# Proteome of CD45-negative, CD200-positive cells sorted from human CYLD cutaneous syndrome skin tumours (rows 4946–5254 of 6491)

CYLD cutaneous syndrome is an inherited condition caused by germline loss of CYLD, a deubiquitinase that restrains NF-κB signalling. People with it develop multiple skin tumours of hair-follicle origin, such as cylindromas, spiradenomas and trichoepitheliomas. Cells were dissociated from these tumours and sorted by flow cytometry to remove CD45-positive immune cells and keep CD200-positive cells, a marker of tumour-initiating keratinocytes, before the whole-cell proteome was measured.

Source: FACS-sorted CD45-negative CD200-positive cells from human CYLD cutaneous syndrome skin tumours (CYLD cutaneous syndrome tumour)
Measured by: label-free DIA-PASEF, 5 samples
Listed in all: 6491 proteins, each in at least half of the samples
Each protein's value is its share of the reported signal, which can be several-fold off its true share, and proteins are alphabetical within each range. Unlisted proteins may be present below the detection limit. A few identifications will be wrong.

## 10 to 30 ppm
AACS
ABHD17A
ACTR5
ACTR6
AFG1L
AKT3
ANAPC7
ANGEL2
ANKRD28
ANTXR1
ARFGAP3
ARHGAP32
ARHGEF19
ARID4B
ARMC6
AS3MT
ATE1
ATG5
ATXN1
AURKAIP1
BAZ1A
BICD2
BIRC3/BIRC2
BMP2K
BOK
C15orf39
C1orf226
C6orf47
C6orf89
C9orf78
CAMKK2
CASC3
CCDC12
CCDC137
CCDC25
CCDC43
CD151
CDK13
CDK19
CDKN2C
CEP41
CHD1/CHD2
CHORDC1
CIAO2A
CLEC11A
CNOT10
CNOT7
COA7
COL11A1
COL16A1
COL6A3
COMMD5
CPVL
CRIPT
CRLF3
CRTC1
CRTC3
CTDP1
CTSH
CYP2J2
CYTH1
DAG1
DHX40
DHX57
DLG5
DMAC2
DNAJB4
DNAJC17
DOCK9
DSG3
DUOX1
E2F4
EDEM3
EED
EEIG2
EFHD1
EFR3A
EHD3
ENSA/ARPP19
EPC1
ERCC5
ESS2
EYA3
FAS
FAT2
FBXL20
FBXO7
FCGRT
FCHO2
FDFT1
FLCN
FLG
FUCA2
FYCO1
GALNT1
GFPT1
GIGYF1
GNL3L
GOLGA4
GOLGA5
GOLPH3
GOSR2
GPALPP1
GPKOW
GPN1
GPRC5C
GPSM1
GPT2
GTF2A1
GTF2E1
HAUS5
HES1
HLA-F
HPGD
IFIT2
IFIT5
IFT122
IFT172
IFT74
IMPA2
IRAK4
ISG20L2
ITPKB
JMJD7
JRKL
KANK2
KDM2B
KDM5A
KDM6A
KDM8
KIAA1671
KIF3A
KIFBP
KPNA1
L3MBTL4
LAGE3
LAMB1
LGALSL
LONP2
LRCH4
LUZP2
MAN1B1
MAP3K4
MAP4K4/MINK1
MAP4K5
MAPKAP1
MBIP
MBOAT2
MCUR1
METTL15
MIS12
MKS1
MLST8
MOB4
MROH1
MRTFB
MTCL2
MTO1
NCDN
NCOA6
NDUFAF5
NECAP1
NHERF2
NINJ1
NOMO2
NR2F6
NUBP1
OGFOD3
OSBPL9
OSGEPL1
PALMD
PATZ1
PCGF6
PDE5A
PEA15
PGGT1B
PGP
PHACTR4
PI4KA
PIGG
PLEKHA1
PLPP3
PLXNA1
PNPLA7
POC1B
POF1B
POLR1F
POLR2I
POMT1
PPFIBP2
PPP6R3
PRIM2
PRMT6
PROM2
PTDSS2
PTPRK
PUDP
Q6ZSR9 – Uncharacterized protein FLJ45252
RAB27B
RAPGEF6
RBCK1
REEP6
REPIN1
RGS10
RICTOR
RINT1
RNF113A
RNF14
RP2
RPAP1
RPS27L
RRAS2
RSL24D1
RSPRY1
RTN1
RUFY3
RWDD4
S100A14
SDR16C5
SELENOT
SENP7
SEPTIN3
SETD3
SLC1A4
SLC25A44
SLC33A1
SLC9A1
SMARCAL1
SMG8
SNAP47
SNIP1
SNX15
SP1
SPINT2
SRF
SRFBP1
SRGAP3
ST14
STEAP2
STS
SUPT20H
TAB1
TACC2
TADA2A
TAF12
TAF5L
TAF6L
TASOR2
TBK1
TBPL1
TBX6
TCAF1
TERF1
TESK2
TGM2
TLR3
TMEM63B
TMPPE
TNK1
TOM1L1
TPM1
TRAF3IP3
TRAPPC11
TRIM3
TRIM32
TRIP10
TRIP11
TRMT61A
TRNAU1AP
TRPS1
TSPAN9
TSPYL1
TUBB2B
TUBGCP6
TUT1
TWNK
TXLNG
TXNRD3
UAP1
UBA7
UBAC2
UBE2Q1
UBR1
UBR2
UCKL1
UTP3
VPS13A
VPS28
VPS35L
VRK2
WDR19
WDR45B
WDR47
WIPF2
WLS
YIPF5
ZDHHC5
ZNF219
ZNF3
ZNF385A
ZNF526
ZNF593
ZNF717
ZNF800
ZNF830
ZNF853
ZSCAN18
ZSCAN21
ZSWIM8